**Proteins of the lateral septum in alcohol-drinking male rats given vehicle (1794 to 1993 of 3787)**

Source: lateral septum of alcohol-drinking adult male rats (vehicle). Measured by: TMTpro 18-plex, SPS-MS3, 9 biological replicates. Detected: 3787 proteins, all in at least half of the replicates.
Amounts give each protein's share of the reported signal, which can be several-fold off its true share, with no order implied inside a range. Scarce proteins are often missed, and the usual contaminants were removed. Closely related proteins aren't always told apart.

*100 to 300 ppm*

| gene | protein name |
| --- | --- |
| Aacs | Acetoacetyl-CoA synthetase |
| Abcc4 | ATP-binding cassette subfamily C member 4 |
| Acp1 | Low molecular weight phosphotyrosine protein phosphatase |
| Acsl3 | Fatty acid CoA ligase Acsl3 |
| Actl6b | Actin-like protein 6B |
| Adrm1 | Proteasomal ubiquitin receptor ADRM1 |
| Aimp2 | Aminoacyl tRNA synthase complex-interacting multifunctional protein 2 |
| Akap6 | A-kinase anchor protein 6 |
| Als2 | Alsin |
| Amacr | Alpha-methylacyl-CoA racemase |
| Anapc5 | Anaphase-promoting complex subunit 5 |
| Aprt | Adenine phosphoribosyltransferase |
| Arfgap2 | ADP-ribosylation factor GTPase-activating protein 2 |
| Arfip2 | Arfaptin-2 |
| Arl2 | ADP-ribosylation factor-like protein 2 |
| Atg9a | Autophagy-related protein 9A |
| Atp5me | ATP synthase F(0) complex subunit e, mitochondrial |
| Atp5mg | ATP synthase F(0) complex subunit g, mitochondrial |
| Atrn | Attractin |
| Bdh1 | D-beta-hydroxybutyrate dehydrogenase, mitochondrial |
| Brox | BRO1 domain-containing protein BROX |
| Bsg | Basigin |
| Cacna1c | Voltage-dependent L-type calcium channel subunit alpha-1C |
| Cacng8 | Voltage-dependent calcium channel gamma-8 subunit |
| Cat | Catalase |
| Ccdc141 | Coiled-coil domain-containing protein 141 |
| Ccdc22 | Coiled-coil domain-containing protein 22 |
| Ccdc50 | Coiled-coil domain-containing protein 50 |
| Cdc5l | Cell division cycle 5-like protein |
| Cdh6 | Cadherin-6 |
| Cdip1 | Cell death-inducing p53-target protein 1 |
| Cdk17 | Cyclin-dependent kinase 17 |
| Cdk5rap3 | CDK5 regulatory subunit-associated protein 3 |
| Cfdp1 | Craniofacial development protein 1 |
| Chp1 | Calcineurin B homologous protein 1 |
| Clcc1 | Chloride channel CLIC-like protein 1 |
| Clstn3 | Calsyntenin-3 |
| Cmtr1 | Cap-specific mRNA (nucleoside-2'-O-)-methyltransferase 1 |
| Cog7 | Conserved oligomeric Golgi complex subunit 7 |
| Cox6a1 | Cytochrome c oxidase subunit 6A1, mitochondrial |
| Cox7a2 | Cytochrome c oxidase subunit 7A2, mitochondrial |
| Cox7b | Cytochrome c oxidase subunit 7B, mitochondrial |
| Crk | Adapter molecule crk |
| Cspg4 | Chondroitin sulfate proteoglycan 4 |
| Cspg5 | Chondroitin sulfate proteoglycan 5 |
| Dagla | Diacylglycerol lipase-alpha |
| Dbi | Acyl-CoA-binding protein |
| Ddx39b | Spliceosome RNA helicase Ddx39b |
| Dennd5a | DENN domain-containing protein 5A |
| Dgkq | Diacylglycerol kinase theta |
| Dhtkd1 | 2-oxoadipate dehydrogenase complex component E1 |
| Dnajb6 | DnaJ homolog subfamily B member 6 |
| Dpp7 | Dipeptidyl peptidase 2 |
| Dyrk1a | Dual specificity tyrosine-phosphorylation-regulated kinase 1A |
| Edf1 | Endothelial differentiation-related factor 1 |
| Ednrb | Endothelin receptor type B |
| Eif2b3 | Translation initiation factor eIF2B subunit gamma |
| Eif4h | Eukaryotic translation initiation factor 4H |
| Enpp5 | Ectonucleotide pyrophosphatase/phosphodiesterase family member 5 |
| Epn2 | Epsin-2 |
| Evl | Ena/VASP-like protein |
| Faf1 | FAS-associated factor 1 |
| Fam3c | Protein FAM3C |
| Fars2 | Phenylalanine--tRNA ligase, mitochondrial |
| Farsa | Phenylalanine--tRNA ligase alpha subunit |
| Fbl | rRNA 2'-O-methyltransferase fibrillarin |
| Gabarapl2 | Gamma-aminobutyric acid receptor-associated protein-like 2 |
| Gabra3 | Gamma-aminobutyric acid receptor subunit alpha-3 |
| Gale | UDP-glucose 4-epimerase |
| Galm | Galactose mutarotase |
| Glrx | Glutaredoxin-1 |
| Gna11 | Guanine nucleotide-binding protein subunit alpha-11 |
| Gnb4 | Guanine nucleotide-binding protein subunit beta-4 |
| Gorasp2 | Golgi reassembly-stacking protein 2 |
| Gpc1 | Glypican-1 |
| Grk6 | G protein-coupled receptor kinase 6 |
| Gstk1 | Glutathione S-transferase kappa 1 |
| Gtpbp1 | GTP-binding protein 1 |
| Gulp1 | PTB domain-containing engulfment adapter protein 1 |
| Habp4 | Intracellular hyaluronan-binding protein 4 |
| Hacl1 | 2-hydroxyacyl-CoA lyase 1 |
| Hdgfl3 | Hepatoma-derived growth factor-related protein 3 |
| Hexa | Beta-hexosaminidase subunit alpha |
| Hmgcl | Hydroxymethylglutaryl-CoA lyase, mitochondrial |
| Hsd17b12 | Very-long-chain 3-oxoacyl-CoA reductase |
| Hsdl2 | Hydroxysteroid dehydrogenase-like protein 2 |
| Hspbp1 | Hsp70-binding protein 1 |
| Igg-2a | Ig gamma-2A chain C region |
| Igh-1a | Ig gamma-2B chain C region |
| Isyna1 | Inositol-3-phosphate synthase 1 |
| Jam3 | Junctional adhesion molecule C |
| Kcnab1 | Voltage-gated potassium channel subunit beta-1 |
| Kif1b | Kinesin-like protein KIF1B |
| Kifbp | KIF-binding protein |
| Limd2 | LIM domain-containing protein 2 |
| Lmod1 | Leiomodin-1 |
| Lrrc4b | Leucine-rich repeat-containing protein 4B |
| Lrrc8d | Volume-regulated anion channel subunit LRRC8D |
| Macrod1 | ADP-ribose glycohydrolase MACROD1 |
| Magoh | Protein mago nashi homolog |
| Mapk3 | Mitogen-activated protein kinase 3 |
| Marcksl1 | MARCKS-related protein |
| Mertk | Tyrosine-protein kinase Mer |
| Metap2 | Methionine aminopeptidase 2 |
| Micall1 | MICAL-like protein 1 |
| Mlec | Malectin |
| Mrpl41 | Large ribosomal subunit protein mL41 |
| Mrps7 | Small ribosomal subunit protein uS7m |
| Msra | Mitochondrial peptide methionine sulfoxide reductase |
| Mt-nd2 | NADH-ubiquinone oxidoreductase chain 2 |
| Mtr | Methionine synthase |
| Ncald | Neurocalcin-delta |
| Nell2 | Protein kinase C-binding protein NELL2 |
| Ngly1 | Peptide-N(4)-(N-acetyl-beta-glucosaminyl)asparagine amidase |
| Nid2 | Nidogen-2 |
| Nmral1 | NmrA-like family domain-containing protein 1 |
| Nrp2 | Neuropilin-2 |
| Nt5e | 5'-nucleotidase |
| Ntrk3 | NT-3 growth factor receptor |
| Nudt4 | Diphosphoinositol polyphosphate phosphohydrolase 2 |
| Numbl | Numb-like protein |
| Nup107 | Nuclear pore complex protein Nup107 |
| Nup54 | Nuclear pore complex protein Nup54 |
| Ophn1 | Oligophrenin-1 |
| Optn | Optineurin |
| Oscp1 | Protein OSCP1 |
| P11517 | Hemoglobin subunit beta-2 |
| P2rx7 | P2X purinoceptor 7 |
| Pafah1b3 | Platelet-activating factor acetylhydrolase IB subunit alpha1 |
| Parl | Presenilin-associated rhomboid-like protein, mitochondrial |
| Pdcd6 | Programmed cell death protein 6 |
| Pdk1 | [Pyruvate dehydrogenase (acetyl-transferring)] kinase isozyme 1, mitochondrial |
| Pecr | Peroxisomal trans-2-enoyl-CoA reductase |
| Pik3c3 | Phosphatidylinositol 3-kinase catalytic subunit type 3 |
| Plekhd1 | Pleckstrin homology domain-containing family D member 1 |
| Plekhf1 | Pleckstrin homology domain-containing family F member 1 |
| Plg | Plasminogen |
| Plgrkt | Plasminogen receptor (KT) |
| Ppm1g | Protein phosphatase 1G |
| Ppp1r2 | Protein phosphatase inhibitor 2 |
| Prkab2 | 5'-AMP-activated protein kinase subunit beta-2 |
| Prpsap1 | Phosphoribosyl pyrophosphate synthase-associated protein 1 |
| Prrc1 | Protein PRRC1 |
| Prrt2 | Proline-rich transmembrane protein 2 |
| Psma2 | Proteasome subunit alpha type-2 |
| Pspc1 | Paraspeckle component 1 |
| Ptpn5 | Tyrosine-protein phosphatase non-receptor type 5 |
| Ptpn9 | Tyrosine-protein phosphatase non-receptor type 9 |
| Ptprf | Receptor-type tyrosine-protein phosphatase F |
| Pvalb | Parvalbumin alpha |
| Pygl | Glycogen phosphorylase, liver form |
| Rad50 | DNA repair protein RAD50 |
| Ralbp1 | RalA-binding protein 1 |
| Rasgrp1 | RAS guanyl-releasing protein 1 |
| Rhot2 | Mitochondrial Rho GTPase 2 |
| Ric8b | Chaperone Ric-8B |
| Rmdn3 | Regulator of microtubule dynamics protein 3 |
| Rnf40 | E3 ubiquitin-protein ligase BRE1B |
| Rpl12 | Large ribosomal subunit protein uL11 |
| Rpl21 | Large ribosomal subunit protein eL21 |
| Rpl32 | Large ribosomal subunit protein eL32 |
| Rpl34 | Large ribosomal subunit protein eL34 |
| Rpl37a | Large ribosomal subunit protein eL43 |
| Rps23 | Small ribosomal subunit protein uS12 |
| Rps6 | Small ribosomal subunit protein eS6 |
| Rwdd1 | RWD domain-containing protein 1 |
| Sh3gl1 | Endophilin-A2 |
| Slc16a7 | Monocarboxylate transporter 2 |
| Slc30a1 | Proton-coupled zinc antiporter SLC30A1 |
| Slc30a3 | Probable proton-coupled zinc antiporter SLC30A3 |
| Slc44a2 | Choline transporter-like protein 2 |
| Smu1 | WD40 repeat-containing protein SMU1 |
| Srr | Serine racemase |
| Ssr1 | Translocon-associated protein subunit alpha |
| Stmn4 | Stathmin-4 |
| Strn3 | Striatin-3 |
| Svip | Small VCP/p97-interacting protein |
| Tamm41 | Phosphatidate cytidylyltransferase, mitochondrial |
| Tax1bp1 | Tax1-binding protein 1 homolog |
| Th | Tyrosine 3-monooxygenase |
| Timm10 | Mitochondrial import inner membrane translocase subunit Tim10 |
| Tmem11 | Transmembrane protein 11, mitochondrial |
| Tor1aip1 | Torsin-1A-interacting protein 1 |
| Tp53i11 | Tumor protein p53-inducible protein 11 |
| Tpmt | Thiopurine S-methyltransferase |
| Tsc1 | Hamartin |
| Uba3 | NEDD8-activating enzyme E1 catalytic subunit |
| Ube4a | Ubiquitin conjugation factor E4 A |
| Ublcp1 | Ubiquitin-like domain-containing CTD phosphatase 1 |
| Usp46 | Ubiquitin carboxyl-terminal hydrolase 46 |
| Vgf | Neurosecretory protein VGF |
| Washc1 | WASH complex subunit 1 |
| Zc3h15 | Zinc finger CCCH domain-containing protein 15 |
| Zdhhc5 | Palmitoyltransferase ZDHHC5 |

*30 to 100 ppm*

| gene | name |
| --- | --- |
| Aadat | Kynurenine/alpha-aminoadipate aminotransferase, mitochondrial |
| Capn1 | Calpain-1 catalytic subunit |
| Cdc27 | Cell division cycle protein 27 homolog |
| Cplx1 | Complexin-1 |
| Dkc1 | H/ACA ribonucleoprotein complex subunit DKC1 |
| Hnrnpf | Heterogeneous nuclear ribonucleoprotein F |